**Exercise and brain mitochondrial proteins in male Drosophila melanogaster from a western-diet lineage**

Male fruit flies from a lineage whose ancestors ate a calorie-rich western-style diet were compared with and without added exercise. Exercise is usually imposed on flies by repeatedly triggering their instinct to climb. Mitochondria were prepared from the brain to ask whether physical activity offsets diet-linked changes in brain mitochondria.

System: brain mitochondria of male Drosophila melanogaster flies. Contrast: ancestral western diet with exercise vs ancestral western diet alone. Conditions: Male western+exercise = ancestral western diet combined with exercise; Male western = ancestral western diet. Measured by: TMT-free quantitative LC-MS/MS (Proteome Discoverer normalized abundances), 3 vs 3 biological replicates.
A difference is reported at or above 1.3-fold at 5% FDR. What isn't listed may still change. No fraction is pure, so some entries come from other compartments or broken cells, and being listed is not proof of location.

Of 2034 proteins compared, 1 was higher and none lower in “Male western+exercise” than in “Male western”.

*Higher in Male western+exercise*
hig (Locomotion-related protein Hikaru genki) [Q09101] | 2.8x

The only protein that passes the threshold is Hikaru genki, a secreted immunoglobulin-domain protein found at synaptic clefts and needed for normal locomotion. It is not mitochondrial, and it was most likely carried into the crude fraction with synaptic material.